# AGPAT2 (1-acyl-sn-glycerol-3-phosphate acyltransferase), Canis lupus

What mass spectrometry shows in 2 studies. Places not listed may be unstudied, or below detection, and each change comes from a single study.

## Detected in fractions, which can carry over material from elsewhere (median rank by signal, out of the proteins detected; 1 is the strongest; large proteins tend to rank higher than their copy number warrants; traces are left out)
• proximal colon, mucus  no. 660 of 3200 (1 study)
• ileum, mucus  no. 720 of 3100 (1 study)
• distal colon, mucus  no. 820 of 3600 (1 study)
• jejunum, mucus  no. 860 of 3500 (1 study)
• duodenum, mucus  no. 960 of 3300 (1 study)

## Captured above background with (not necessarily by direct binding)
• claudin 10b pull-down vs GFP alone [anti-GFP pull-downs from MDCK-C7 cells expressing tagged human claudins or GFP]: 2.2x (n=4)
• claudin 12 pull-down vs GFP alone [anti-GFP pull-downs from MDCK-C7 cells expressing tagged human claudins or GFP]: 4.4x (n=4)
• claudin 15 pull-down vs GFP alone [anti-GFP pull-downs from MDCK-C7 cells expressing tagged human claudins or GFP]: 2.4x (n=4)
• claudin 5 pull-down vs GFP alone [anti-GFP pull-downs from MDCK-C7 cells expressing tagged human claudins or GFP]: 2.8x (n=4)